## Proteins of Arabidopsis thaliana pgm1 mutant rosette leaves under control growth conditions [1-393 of 1573]

The pgm1 mutant lacks plastidic phosphoglucomutase, so its chloroplasts cannot convert fructose-6-phosphate-derived glucose-6-phosphate into the glucose-1-phosphate needed for starch. As a result, its leaves store almost no transitory starch. Rosettes were sampled after 42 days at 50 µmol/m²/s light on a 12 h day, with 22 °C days and 18 °C nights, 3 h into the light period.

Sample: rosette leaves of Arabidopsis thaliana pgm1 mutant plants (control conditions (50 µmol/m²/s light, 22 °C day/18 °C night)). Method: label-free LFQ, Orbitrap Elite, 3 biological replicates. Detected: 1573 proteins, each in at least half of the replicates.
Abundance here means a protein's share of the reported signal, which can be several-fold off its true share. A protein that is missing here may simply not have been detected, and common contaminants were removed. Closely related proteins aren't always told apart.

1. rbcL Ribulose bisphosphate carboxylase large chain [7.6%]
2. RCA Ribulose bisphosphate carboxylase/oxygenase activase, chloroplastic [6.8%]
3. PSBO1 Oxygen-evolving enhancer protein 1-1, chloroplastic [2.8%]
4. PSBP1 Oxygen-evolving enhancer protein 2-1, chloroplastic [2.6%]
5. atpB ATP synthase subunit beta, chloroplastic [2.4%]
6. GAPB Glyceraldehyde-3-phosphate dehydrogenase GAPB, chloroplastic [2.3%]
7. RBCS-1A Ribulose bisphosphate carboxylase small subunit 1A, chloroplastic [2.3%]
8. psaC Photosystem I iron-sulfur center [2%]
9. RBCS-2B/RBCS-3B Ribulose bisphosphate carboxylase small subunit 2B, chloroplastic [2%]
10. PGK1 Phosphoglycerate kinase 1, chloroplastic [1.9%]
11. psaD1/PSAD2 Photosystem I reaction center subunit II-1, chloroplastic [1.7%]
12. PSBQ1 Oxygen-evolving enhancer protein 3-1, chloroplastic [1.4%]
13. GAPA1 Glyceraldehyde-3-phosphate dehydrogenase GAPA1, chloroplastic [1.4%]
14. PSBQ2 Oxygen-evolving enhancer protein 3-2, chloroplastic [1.3%]
15. GAPC1 Glyceraldehyde-3-phosphate dehydrogenase GAPC1, cytosolic [1.2%]
16. atpA ATP synthase subunit alpha, chloroplastic [0.99%]
17. BCA1 Beta carbonic anhydrase 1, chloroplastic [0.97%]
18. CPN60B1 Chaperonin 60 subunit beta 1, chloroplastic [0.94%]
19. PSAE1 Photosystem I reaction center subunit IV A, chloroplastic [0.87%]
20. PSAE2 Photosystem I reaction center subunit IV B, chloroplastic [0.84%]
21. FBA2 Fructose-bisphosphate aldolase 2, chloroplastic [0.82%]
22. RBG7 Glycine-rich RNA-binding protein 7 [0.71%]
23. TKL-1 Transketolase-1, chloroplastic [0.62%]
24. DRT112 Plastocyanin major isoform, chloroplastic [0.62%]
25. CPN60A1 Chaperonin 60 subunit alpha 1, chloroplastic [0.61%]
26. GAPA2 Glyceraldehyde-3-phosphate dehydrogenase GAPA2, chloroplastic [0.6%]
27. CYP20-3 Peptidyl-prolyl cis-trans isomerase CYP20-3, chloroplastic [0.6%]
28. ESM1 GDSL esterase/lipase ESM1 [0.59%]
29. CSP41B Chloroplast stem-loop binding protein of 41 kDa b, chloroplastic [0.5%]
30. COR15A Protein COLD-REGULATED 15A, chloroplastic [0.47%]
31. GLO1 Glycolate oxidase 1 [0.46%]
32. At4g23670 Polyketide cyclase/dehydrase and lipid transport superfamily protein [0.45%]
33. KIN2 Stress-induced protein KIN2 [0.45%]
34. At1g13930 Nodulin-related protein 2 [0.45%]
35. BCA2 Beta carbonic anhydrase 2, chloroplastic [0.43%]
36. PSBO2 Oxygen-evolving enhancer protein 1-2, chloroplastic [0.42%]
37. RPL12C/RPL12A Large ribosomal subunit protein bL12cx [0.42%]
38. CPN20 20 kDa chaperonin, chloroplastic [0.42%]
39. CTIMC Triosephosphate isomerase, cytosolic [0.42%]
40. GDCST Aminomethyltransferase, mitochondrial [0.41%]
41. TUFA Elongation factor Tu, chloroplastic [0.4%]
42. CP12-1 Calvin cycle protein CP12-1, chloroplastic [0.4%]
43. HSP70-1 Heat shock 70 kDa protein 1 [0.38%]
44. LOS1 Elongation factor 2 [0.38%]
45. GLN2 Glutamine synthetase, chloroplastic/mitochondrial [0.38%]
46. LFNR1 Ferredoxin--NADP reductase, leaf isozyme 1, chloroplastic [0.37%]
47. LOX2 Lipoxygenase 2, chloroplastic [0.36%]
48. At1g32060 Phosphoribulokinase, chloroplastic [0.35%]
49. LFNR2 Ferredoxin--NADP reductase, leaf isozyme 2, chloroplastic [0.34%]
50. At1g53240 Malate dehydrogenase 1, mitochondrial [0.34%]
51. At1g03680 Thioredoxin M1, chloroplastic [0.34%]
52. At3g55800 Sedoheptulose-1,7-bisphosphatase, chloroplastic [0.32%]
53. HSP70-6 Heat shock 70 kDa protein 6, chloroplastic [0.32%]
54. atpE ATP synthase epsilon chain, chloroplastic [0.31%]
55. GSTF2/GSTF3 Glutathione S-transferase F2 [0.31%]
56. SHM1 Serine hydroxymethyltransferase 1, mitochondrial [0.31%]
57. petC Cytochrome b6-f complex iron-sulfur subunit, chloroplastic [0.31%]
58. PSAN Photosystem I reaction center subunit N, chloroplastic [0.31%]
59. ATPD ATP synthase subunit delta, chloroplastic [0.3%]
60. PTAC16 Protein PLASTID TRANSCRIPTIONALLY ACTIVE 16, chloroplastic [0.29%]
61. CP29B RNA-binding protein CP29B, chloroplastic [0.29%]
62. GDH1 Glycine cleavage system H protein 1, mitochondrial [0.29%]
63. MDH1 Malate dehydrogenase 1, cytoplasmic [0.27%]
64. COR15B Protein COLD-REGULATED 15B, chloroplastic [0.27%]
65. ACT2 Actin-2 [0.27%]
66. PCAP1 Plasma membrane-associated cation-binding protein 1 [0.24%]
67. FBA6 Fructose-bisphosphate aldolase 6, cytosolic [0.23%]
68. CLPC1 Chaperone protein ClpC1, chloroplastic [0.23%]
69. At5g08690/At5g08670/At5g08680 ATP synthase subunit beta-2, mitochondrial [0.22%]
70. RBG8 Glycine-rich RNA-binding protein 8 [0.22%]
71. FBA8 Fructose-bisphosphate aldolase 8, cytosolic [0.22%]
72. TGG1 Myrosinase 1 [0.21%]
73. TUBA6 Tubulin alpha-6 chain [0.2%]
74. PSB27-1 Photosystem II repair protein PSB27-H1, chloroplastic [0.2%]
75. GGAT1 Glutamate--glyoxylate aminotransferase 1 [0.2%]
76. TL17 Thylakoid lumenal 17.4 kDa protein, chloroplastic [0.2%]
77. VHA-E1 V-type proton ATPase subunit E1 [0.19%]
78. CYS1 Cysteine proteinase inhibitor 1 [0.19%]
79. RPS1 Small ribosomal subunit protein bS1c [0.19%]
80. GLU1 Ferredoxin-dependent glutamate synthase 1, chloroplastic/mitochondrial [0.19%]
81. CYP19-1 Peptidyl-prolyl cis-trans isomerase CYP19-1 [0.18%]
82. PPA6 Soluble inorganic pyrophosphatase 6, chloroplastic [0.18%]
83. ENO2 Bifunctional enolase 2/transcriptional activator [0.18%]
84. GSTF8 Glutathione S-transferase F8, chloroplastic [0.18%]
85. RRF Ribosome-recycling factor, chloroplastic [0.18%]
86. CYP18-4 Peptidyl-prolyl cis-trans isomerase CYP18-4 [0.18%]
87. PRXIIE Peroxiredoxin-2E, chloroplastic [0.17%]
88. CDC48A Cell division control protein 48 homolog A [0.17%]
89. LAP1 Leucine aminopeptidase 1 [0.17%]
90. PETs Polyprotein of EF-Ts, chloroplastic [0.17%]
91. ANN1 Annexin D1 [0.17%]
92. MDAR5 Monodehydroascorbate reductase, chloroplastic/mitochondrial [0.17%]
93. RPS3A Small ribosomal subunit protein uS3z [0.17%]
94. ATPC1 ATP synthase gamma chain 1, chloroplastic [0.16%]
95. NIT1 Nitrilase 1 [0.16%]
96. CSD2 Superoxide dismutase [Cu-Zn] 2, chloroplastic [0.16%]
97. TRXM2 Thioredoxin M2, chloroplastic [0.15%]
98. At3g26450 Polyketide cyclase/dehydrase and lipid transport superfamily protein [0.15%]
99. At3g47070 LOCATED IN: thylakoid, chloroplast thylakoid membrane, chloroplast, chloroplast envelope [0.15%]
100. At2g37660 Uncharacterized protein At2g37660, chloroplastic [0.15%]
101. PRXQ Peroxiredoxin Q, chloroplastic [0.14%]
102. PMDH2 Malate dehydrogenase 2, peroxisomal [0.14%]
103. CYP38 Peptidyl-prolyl cis-trans isomerase CYP38, chloroplastic [0.14%]
104. LPD1 Dihydrolipoyl dehydrogenase 1, mitochondrial [0.14%]
105. GLDP1 Glycine dehydrogenase (decarboxylating) 1, mitochondrial [0.14%]
106. AOR NADPH-dependent alkenal/one oxidoreductase, chloroplastic [0.14%]
107. ALDH11A3 NADP-dependent glyceraldehyde-3-phosphate dehydrogenase [0.14%]
108. At1g09310 Protein of unknown function, DUF538 [0.14%]
109. NIR1 Ferredoxin--nitrite reductase, chloroplastic [0.13%]
110. RPI3 Probable ribose-5-phosphate isomerase 3, chloroplastic [0.13%]
111. MS1 5-methyltetrahydropteroyltriglutamate--homocysteine methyltransferase 1 [0.13%]
112. CSP41A Chloroplast stem-loop binding protein of 41 kDa a, chloroplastic [0.13%]
113. ACP4 Acyl carrier protein 4, chloroplastic [0.13%, found in 2 of 3]
114. MP3 Probable steroid-binding protein 3 [0.13%]
115. CAT2 Catalase-2 [0.13%]
116. ELF5A-2 Eukaryotic translation initiation factor 5A-2 [0.13%]
117. DHAR1 Glutathione S-transferase DHAR1, mitochondrial [0.13%]
118. At5g19510 Elongation factor 1-beta 2 [0.13%]
119. RPL30C/RPL30A Large ribosomal subunit protein eL30x [0.13%]
120. PDX11 Pyridoxal 5'-phosphate synthase subunit PDX1.1 [0.13%]
121. VHA-A V-type proton ATPase catalytic subunit A [0.13%]
122. PME3 Pectinesterase/pectinesterase inhibitor 3 [0.12%]
123. PRF2 Profilin-2 [0.12%]
124. FBA1 Fructose-bisphosphate aldolase 1, chloroplastic [0.12%]
125. At1g56190 Phosphoglycerate kinase 2, chloroplastic [0.12%]
126. CAT3 Catalase-3 [0.12%]
127. AT5G62700.1 tubulin beta chain 3 [0.12%]
128. MET1 Protein MET1, chloroplastic [0.12%]
129. CHLP Geranylgeranyl diphosphate reductase, chloroplastic [0.12%]
130. ADF3 Actin-depolymerizing factor 3 [0.11%]
131. RGGC RGG repeats nuclear RNA binding protein C [0.11%]
132. METK4 S-adenosylmethionine synthase 4 [0.11%]
133. At3g52300 ATP synthase subunit d, mitochondrial [0.11%]
134. LTP1 Non-specific lipid-transfer protein 1 [0.11%]
135. PGK3 Phosphoglycerate kinase 3, cytosolic [0.11%]
136. RD21A Cysteine proteinase RD21A [0.11%]
137. ADK1 Adenosine kinase 1 [0.11%]
138. TRX3 Thioredoxin H3 [0.11%]
139. RPS14B/RPS14C Small ribosomal subunit protein uS11y [0.11%]
140. RAN1/RAN3/RAN2 GTP-binding nuclear protein Ran-1 [0.11%]
141. At5g06290 2-Cys peroxiredoxin BAS1-like, chloroplastic [0.11%]
142. ARGAH2 Arginase 2, chloroplastic/mitochondrial [0.11%]
143. CCaP1 Cytosolic calcium-binding protein 1 [0.11%]
144. LIR1 Light-regulated protein 1, chloroplastic [0.11%]
145. APS1 Glucose-1-phosphate adenylyltransferase small subunit, chloroplastic [0.11%]
146. CYP74A Allene oxide synthase, chloroplastic [0.1%]
147. RUB2/RUB1 Ubiquitin-NEDD8-like protein RUB2 [0.1%]
148. At2g33210 Chaperonin CPN60-like 1, mitochondrial [0.1%]
149. RPS21B Small ribosomal subunit protein eS21z [0.1%]
150. FBA5 Fructose-bisphosphate aldolase 5, cytosolic [0.1%]
151. HEMC Porphobilinogen deaminase, chloroplastic [0.099%]
152. PRXIIF Peroxiredoxin-2F, mitochondrial [0.099%]
153. At3g47520 Malate dehydrogenase, chloroplastic [0.097%]
154. AT5G36790.3 Haloacid dehalogenase-like hydrolase (HAD) superfamily protein [0.097%]
155. RPL21 Large ribosomal subunit protein bL21c [0.095%]
156. At3g02730 Thioredoxin F1, chloroplastic [0.095%]
157. RPS5B Small ribosomal subunit protein uS7y [0.094%]
158. HSP70-3 Heat shock 70 kDa protein 3 [0.094%]
159. PORB Protochlorophyllide reductase B, chloroplastic [0.093%]
160. RIDA Reactive Intermediate Deaminase A, chloroplastic [0.093%]
161. GRF1 14-3-3-like protein GF14 chi [0.092%]
162. APX1 L-ascorbate peroxidase 1, cytosolic [0.092%]
163. RPL1 Large ribosomal subunit protein uL1c [0.092%]
164. RBCS-1B Ribulose bisphosphate carboxylase small subunit 1B, chloroplastic [0.091%]
165. HSP90-5 Heat shock protein 90-5, chloroplastic [0.091%]
166. BIP1 Heat shock 70 kDa protein BIP1 [0.091%]
167. At3g15360 Thioredoxin M4, chloroplastic [0.09%]
168. RPS15A/RPS15D Small ribosomal subunit protein uS19u [0.089%]
169. At1g30230 Elongation factor 1-delta 1 [0.089%]
170. RPE Ribulose-5-phosphate-3-epimerase, chloroplastic [0.088%]
171. CICDH Cytosolic isocitrate dehydrogenase [NADP] [0.087%]
172. At4g37300 maternal effect embryo arrest 59 [0.087%]
173. ENODL2 Early nodulin-like protein 2 [0.087%]
174. PAP1 Probable plastid-lipid-associated protein 1, chloroplastic [0.086%]
175. PDH2 Pyruvate dehydrogenase E1 component subunit beta-1, mitochondrial [0.086%]
176. TCTP1 Translationally-controlled tumor protein 1 [0.085%]
177. RPS16C/RPS16A/RPS16B Small ribosomal subunit protein uS9x [0.085%]
178. SAHH1 Adenosylhomocysteinase 1 [0.084%]
179. PATL1 Patellin-1 [0.084%]
180. At2g20420 Succinate--CoA ligase [ADP-forming] subunit beta, mitochondrial [0.083%]
181. MLP43 MLP-like protein 43 [0.083%]
182. PNSL5 Photosynthetic NDH subunit of lumenal location 5, chloroplastic [0.082%]
183. At2g23120 Late embryogenesis abundant protein, group 6 [0.082%]
184. RPS19C/RPS19B Small ribosomal subunit protein eS19x [0.082%]
185. At1g64500 Glutaredoxin family protein [0.081%, found in 2 of 3]
186. At5g58330 Malate dehydrogenase [NADP], chloroplastic [0.081%]
187. rpl14 Large ribosomal subunit protein uL14c [0.08%]
188. RPL22B Large ribosomal subunit protein eL22z [0.08%]
189. IIL1 3-isopropylmalate dehydratase large subunit, chloroplastic [0.079%]
190. STIC2 Nucleoid-associated protein At2g24020, chloroplastic [0.079%]
191. CP12-2 Calvin cycle protein CP12-2, chloroplastic [0.079%]
192. HSP90-3 Heat shock protein 90-3 [0.079%]
193. SHM4 Serine hydroxymethyltransferase 4 [0.079%]
194. RPS21C Small ribosomal subunit protein eS21y [0.077%]
195. CYS6 Cysteine proteinase inhibitor 6 [0.077%]
196. IMDH1 3-isopropylmalate dehydrogenase 1, chloroplastic [0.076%]
197. HSP70-15 Heat shock 70 kDa protein 15 [0.075%]
198. RGGB RGG repeats nuclear RNA binding protein B [0.075%]
199. RPL12A Large ribosomal subunit protein uL11z [0.075%]
200. VHA-B1 V-type proton ATPase subunit B1 [0.075%]
201. LTA2 Dihydrolipoyllysine-residue acetyltransferase component 4 of pyruvate dehydrogenase complex, chloroplastic [0.075%]
202. At1g78830 EP1-like glycoprotein 2 [0.075%]
203. CP29A 29 kDa ribonucleoprotein, chloroplastic [0.074%]
204. THI1 Thiamine thiazole synthase, chloroplastic [0.074%]
205. TIM Triosephosphate isomerase, chloroplastic [0.074%]
206. TGG2 Myrosinase 2 [0.073%]
207. ACBP6 Acyl-CoA-binding domain-containing protein 6 [0.071%]
208. PSRP2 Small ribosomal subunit protein cS22 [0.071%]
209. UGP2 UTP--glucose-1-phosphate uridylyltransferase 2 [0.071%]
210. CPX1 Coproporphyrinogen-III oxidase 1, chloroplastic [0.071%]
211. PDIL1-1 Protein disulfide isomerase-like 1-1 [0.071%]
212. PAP6 Plastid-lipid-associated protein 6, chloroplastic [0.07%]
213. CCH Copper transport protein CCH [0.07%]
214. OASA1 Cysteine synthase 1 [0.07%]
215. At2g21530 SMAD/FHA domain-containing protein [0.069%]
216. BAS1 2-Cys peroxiredoxin BAS1, chloroplastic [0.069%]
217. At5g02240 Uncharacterized protein At5g02240 [0.068%]
218. ADH2 Alcohol dehydrogenase class-3 [0.068%]
219. TL29 Thylakoid lumenal 29 kDa protein, chloroplastic [0.068%]
220. PREP1 Presequence protease 1, chloroplastic/mitochondrial [0.068%]
221. PHS2 Alpha-glucan phosphorylase 2, cytosolic [0.067%]
222. At1g22960 Pentatricopeptide repeat-containing protein At1g22960, mitochondrial [0.067%]
223. AOC2 Allene oxide cyclase 2, chloroplastic [0.067%]
224. FDH1 Formate dehydrogenase, chloroplastic/mitochondrial [0.066%]
225. EIF4A1 Eukaryotic initiation factor 4A-1 [0.065%]
226. HCF136 Photosystem II stability/assembly factor HCF136, chloroplastic [0.065%]
227. BXL1 Beta-D-xylosidase 1 [0.065%]
228. PER34 Peroxidase 34 [0.064%]
229. CAC3 Acetyl-coenzyme A carboxylase carboxyl transferase subunit alpha, chloroplastic [0.064%]
230. PRF1 Profilin-1 [0.063%]
231. GRXC2 Glutaredoxin-C2 [0.063%]
232. SDH Sorbitol dehydrogenase [0.063%]
233. AT1G07930 GTP binding Elongation factor Tu family protein [0.061%]
234. CYP19-2 Peptidyl-prolyl cis-trans isomerase CYP19-2 [0.061%]
235. At2g21870 Probable ATP synthase 24 kDa subunit, mitochondrial [0.061%]
236. RPS20A Small ribosomal subunit protein uS10z/uS10x [0.06%]
237. At5g12960 Putative glycosyl hydrolase of unknown function (DUF1680) [0.059%]
238. PPL1 PsbP-like protein 1, chloroplastic [0.059%]
239. TUBB5 Tubulin beta-5 chain [0.059%]
240. TIG Trigger factor-like protein TIG, Chloroplastic [0.059%]
241. CBSX3 CBS domain-containing protein CBSX3, mitochondrial [0.059%]
242. SSU1 3-isopropylmalate dehydratase small subunit 1 [0.058%]
243. AT2G10940 Bifunctional inhibitor/lipid-transfer protein/seed storage 2S albumin superfamily protein [0.058%]
244. MPPbeta Probable mitochondrial-processing peptidase subunit beta, mitochondrial [0.058%]
245. CYFBP Fructose-1,6-bisphosphatase, cytosolic [0.058%]
246. RPL5 Large ribosomal subunit protein uL5c [0.058%]
247. FUM2 Fumarate hydratase 2 [0.057%]
248. At4g02530 Thylakoid lumenal 16.5 kDa protein, chloroplastic [0.057%]
249. FTSH2 ATP-dependent zinc metalloprotease FTSH 2, chloroplastic [0.057%]
250. At5g02160 unknown protein [0.056%]
251. OASB Cysteine synthase, chloroplastic/chromoplastic [0.056%]
252. CHLI1 Magnesium-chelatase subunit ChlI-1, chloroplastic [0.055%]
253. RPL9B Large ribosomal subunit protein uL6z/uL6y [0.055%]
254. CSD1 Superoxide dismutase [Cu-Zn] 1 [0.054%]
255. GLYK D-glycerate 3-kinase, chloroplastic [0.054%]
256. CYP19-3 Peptidyl-prolyl cis-trans isomerase CYP19-3 [0.054%]
257. TPP2 Tripeptidyl-peptidase 2 [0.053%]
258. PNSL4 Photosynthetic NDH subunit of lumenal location 4, chloroplastic [0.053%]
259. ASNAP2 Alpha-soluble NSF attachment protein 2 [0.052%]
260. PORC Protochlorophyllide reductase C, chloroplastic [0.052%]
261. ALEU Thiol protease aleurain [0.052%]
262. THFS Formate--tetrahydrofolate ligase [0.052%]
263. KAS1 3-oxoacyl-[acyl-carrier-protein] synthase I, chloroplastic [0.052%]
264. GSTF9 Glutathione S-transferase F9 [0.052%]
265. DEGP1 Protease Do-like 1, chloroplastic [0.051%]
266. PLAT1 PLAT domain-containing protein 1 [0.05%]
267. HSP90-7 Endoplasmin homolog [0.05%]
268. RPT5A/RPT5B 26S proteasome regulatory subunit 6A homolog A [0.05%]
269. MDAR1 Monodehydroascorbate reductase 1, peroxisomal [0.049%]
270. CSP2 Cold shock protein 2 [0.049%]
271. PPC2 Phosphoenolpyruvate carboxylase 2 [0.049%]
272. PPD5 PsbP domain-containing protein 5, chloroplastic [0.049%]
273. VIPP1 Membrane-associated protein VIPP1, chloroplastic [0.048%]
274. QCR7-1 Cytochrome b-c1 complex subunit 7-1, mitochondrial [0.048%]
275. AT2G26340 unknown protein [0.048%]
276. At1g23190 Probable phosphoglucomutase, cytoplasmic 1 [0.048%]
277. THF1 Protein THYLAKOID FORMATION 1, chloroplastic [0.048%]
278. DHAR3 Glutathione S-transferase DHAR3, chloroplastic [0.048%]
279. MTHFR1 Methylenetetrahydrofolate reductase (NADH) 1 [0.047%]
280. LPD2 Dihydrolipoyl dehydrogenase 2, chloroplastic [0.047%]
281. PSBR Photosystem II 10 kDa polypeptide, chloroplastic [0.047%]
282. PAB8 Polyadenylate-binding protein 8 [0.047%]
283. GAD2 Glutamate decarboxylase 2 [0.047%]
284. RPS12C Small ribosomal subunit protein eS12y [0.046%]
285. AT3G23600 alpha/beta-Hydrolases superfamily protein [0.046%]
286. AT1G17100.1 SOUL heme-binding family protein [0.046%]
287. At2g44920 Thylakoid lumenal 15 kDa protein 1, chloroplastic [0.046%]
288. TUBB4 Tubulin beta-4 chain [0.046%]
289. GRF5 14-3-3-like protein GF14 upsilon [0.045%]
290. EMB1467 NADH dehydrogenase [ubiquinone] iron-sulfur protein 1, mitochondrial [0.045%]
291. GSA2 Glutamate-1-semialdehyde 2,1-aminomutase 2, chloroplastic [0.045%]
292. NDPK2 Nucleoside diphosphate kinase II, chloroplastic [0.045%]
293. ML3 MD-2-related lipid-recognition protein 3 [0.045%]
294. NDK1 Nucleoside diphosphate kinase 1 [0.045%]
295. SBP2 Selenium-binding protein 2 [0.044%]
296. PAB4 Polyadenylate-binding protein 4 [0.044%]
297. CBBY CBBY-like protein [0.044%]
298. CPN60B2 Chaperonin 60 subunit beta 2, chloroplastic [0.044%]
299. AT5G17710.1 Co-chaperone GrpE family protein [0.044%]
300. GGAT2 Glutamate--glyoxylate aminotransferase 2 [0.044%, found in 2 of 3]
301. AT3G53990.1 Adenine nucleotide alpha hydrolases-like superfamily protein [0.043%]
302. HSP70-7 Heat shock 70 kDa protein 7, chloroplastic [0.043%]
303. PGDH1 D-3-phosphoglycerate dehydrogenase 1, chloroplastic [0.043%]
304. PBP1 PYK10-binding protein 1 [0.043%]
305. JAL35 Jacalin-related lectin 35 [0.043%]
306. HSP70-9 Heat shock 70 kDa protein 9, mitochondrial [0.042%]
307. GPX6 Probable phospholipid hydroperoxide glutathione peroxidase 6, mitochondrial [0.042%]
308. RPS8A Small ribosomal subunit protein eS8z [0.042%]
309. RPL9 Large ribosomal subunit protein bL9c [0.042%]
310. At1g75040 Pathogenesis-related protein 5 [0.042%]
311. RPL22C Large ribosomal subunit protein eL22y [0.042%]
312. At1g29660 GDSL esterase/lipase At1g29660 [0.041%]
313. BCA4 Beta carbonic anhydrase 4 [0.041%]
314. TL20.3 Thylakoid lumenal protein TL20.3, chloroplastic [0.041%]
315. CPN10 10 kDa chaperonin, mitochondrial [0.041%]
316. CAC2 Biotin carboxylase, chloroplastic [0.041%]
317. ACO4 1-aminocyclopropane-1-carboxylate oxidase 4 [0.041%]
318. At4g24830 Argininosuccinate synthase, chloroplastic [0.041%]
319. AT2G21620 Adenine nucleotide alpha hydrolases-like superfamily protein [0.04%]
320. CHLI2 Magnesium-chelatase subunit ChlI-2, chloroplastic [0.04%]
321. PED1 3-ketoacyl-CoA thiolase 2, peroxisomal [0.04%]
322. MPPalpha1/MPPalpha2 Probable mitochondrial-processing peptidase subunit alpha-1, mitochondrial [0.04%]
323. ADG2 Glucose-1-phosphate adenylyltransferase large subunit 1, chloroplastic [0.04%]
324. MSD1 Superoxide dismutase [Mn] 1, mitochondrial [0.04%]
325. ACO3 Aconitate hydratase 3, mitochondrial [0.04%]
326. CORI3 Cystine lyase CORI3 [0.04%]
327. GRF3 14-3-3-like protein GF14 psi [0.04%]
328. ATJ3 Chaperone protein dnaJ 3 [0.04%]
329. NADP-ME2 NADP-dependent malic enzyme 2 [0.039%]
330. TIC110 Protein TIC110, chloroplastic [0.039%]
331. HEMB1 Delta-aminolevulinic acid dehydratase 1, chloroplastic [0.039%]
332. PDIL2-1 Protein disulfide-isomerase like 2-1 [0.039%]
333. ALDH2B4 Aldehyde dehydrogenase family 2 member B4, mitochondrial [0.039%]
334. SPDSYN2 Spermidine synthase 2 [0.039%]
335. CYSC1 Bifunctional L-3-cyanoalanine synthase/cysteine synthase C1, mitochondrial [0.039%]
336. RPL13B Large ribosomal subunit protein eL13z [0.039%]
337. CML13 Probable calcium-binding protein CML13 [0.039%]
338. BGAL1 Beta-galactosidase 1 [0.039%]
339. COX6B-1 Cytochrome c oxidase subunit 6b-1 [0.038%]
340. FOLD2 Bifunctional protein FolD 2 [0.038%]
341. HSP70-10 Heat shock 70 kDa protein 10, mitochondrial [0.038%]
342. At2g35410 RNA-binding (RRM/RBD/RNP motifs) family protein [0.038%]
343. At2g19940 Probable N-acetyl-gamma-glutamyl-phosphate reductase, chloroplastic [0.038%]
344. RPL31 Large ribosomal subunit protein bL31c [0.038%]
345. GSTU20 Glutathione S-transferase U20 [0.037%]
346. RPL15 Large ribosomal subunit protein uL15c [0.036%]
347. At1g54780 UPF0603 protein At1g54780, chloroplastic [0.036%]
348. CPEFG Elongation factor G, chloroplastic [0.036%]
349. At4g32260 ATPase, F0 complex, subunit B/B, bacterial/chloroplast [0.036%]
350. PPOX1 Protoporphyrinogen oxidase 1, chloroplastic [0.036%]
351. At5g11420/DGR2 BIIDXI-like protein At5g11420 [0.036%]
352. TIL Temperature-induced lipocalin-1 [0.035%]
353. CAS Calcium sensing receptor, chloroplastic [0.035%]
354. At5g56260 Putative 4-hydroxy-4-methyl-2-oxoglutarate aldolase 3 [0.035%]
355. At3g11710 Lysine--tRNA ligase, cytoplasmic [0.035%]
356. GSH1 Glutamate--cysteine ligase, chloroplastic [0.035%]
357. FTRC Ferredoxin-thioredoxin reductase catalytic chain, chloroplastic [0.035%]
358. CLPP4 ATP-dependent Clp protease proteolytic subunit 4, chloroplastic [0.035%]
359. GPX2 Probable glutathione peroxidase 2 [0.035%]
360. PATL2 Patellin-2 [0.034%]
361. MSRB2 Peptide methionine sulfoxide reductase B2, chloroplastic [0.034%]
362. At1g21440 Phosphoenolpyruvate carboxylase family protein [0.034%]
363. At1g57720 Probable elongation factor 1-gamma 2 [0.034%]
364. CAD7 Cinnamyl alcohol dehydrogenase 7 [0.034%]
365. CBSX2 CBS domain-containing protein CBSX2, chloroplastic [0.034%]
366. At1g67280 Probable lactoylglutathione lyase, chloroplastic [0.034%]
367. BFRUCT4 Acid beta-fructofuranosidase 4, vacuolar [0.034%]
368. TIF3I1 Eukaryotic translation initiation factor 3 subunit I [0.033%]
369. PAB2 Polyadenylate-binding protein 2 [0.033%]
370. GLYR1 Glyoxylate/succinic semialdehyde reductase 1 [0.033%]
371. FDC1 Ferredoxin C 1, chloroplastic [0.033%]
372. RANBP1B Ran-binding protein 1 homolog b [0.033%]
373. CAD9 Probable cinnamyl alcohol dehydrogenase 9 [0.033%]
374. rps5 Small ribosomal subunit protein uS5c [0.033%]
375. ACO2 Aconitate hydratase 2, mitochondrial [0.033%]
376. HPR Glycerate dehydrogenase HPR, peroxisomal [0.033%]
377. PDX13 Pyridoxal 5'-phosphate synthase subunit PDX1.3 [0.032%]
378. PAE11 Pectin acetylesterase 11 [0.032%]
379. CHLM Magnesium protoporphyrin IX methyltransferase, chloroplastic [0.032%]
380. At5g28840 GDP-mannose 3,5-epimerase [0.032%]
381. RPL14B Large ribosomal subunit protein eL14y [0.032%]
382. PBA1 Proteasome subunit beta type-6 [0.032%]
383. MLP423 MLP-like protein 423 [0.032%]
384. At3g20820 Leucine-rich repeat (LRR) family protein [0.031%]
385. SBT1.4 Subtilisin-like protease SBT1.4 [0.031%]
386. CURT1B Protein CURVATURE THYLAKOID 1B, chloroplastic [0.031%]
387. SFGH S-formylglutathione hydrolase [0.031%]
388. At3g13930 Dihydrolipoyllysine-residue acetyltransferase component 2 of pyruvate dehydrogenase complex, mitochondrial [0.031%]
389. APA1 Aspartic proteinase A1 [0.031%]
390. DSP4 Phosphoglucan phosphatase DSP4, chloroplastic [0.031%]
391. ASPG1 Protein ASPARTIC PROTEASE IN GUARD CELL 1 [0.031%]
392. STR4 Rhodanese-like domain-containing protein 4, chloroplastic [0.031%]
393. CARA Carbamoyl phosphate synthase small chain, chloroplastic [0.031%]

Rubisco large and small subunits, Rubisco activase and photosystem proteins make up the top of the list. Lipoxygenase 2 and the Calvin-cycle regulator CP12-1 are also among the abundant chloroplast proteins.